Glycine max I1JBF6 – ATP-dependent Clp protease proteolytic subunit

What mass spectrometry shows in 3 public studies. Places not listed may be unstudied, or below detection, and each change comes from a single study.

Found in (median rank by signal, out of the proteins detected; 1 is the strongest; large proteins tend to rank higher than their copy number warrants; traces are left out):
leaf	no. 520 of 7200 (1 study)
alternative protein food	no. 1100 of 4300 (1 study)
seed	no. 2000 of 3500 (1 study)